# iars-2 – Isoleucyl Amino-acyl tRNA Synthetase in Caenorhabditis elegans [E2JL04]

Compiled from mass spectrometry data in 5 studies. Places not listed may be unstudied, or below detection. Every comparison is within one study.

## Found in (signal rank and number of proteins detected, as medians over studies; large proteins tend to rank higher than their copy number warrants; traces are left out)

young adult; #2300 of 4900 (1 study)
whole animal; #2600 of 4300 (1 study)
whole organism; #3300 of 5200 (2 studies)

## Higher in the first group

day 5 vs day 1 of adulthood, wild type, in whole adult C. elegans worms: 2.2x (n=4)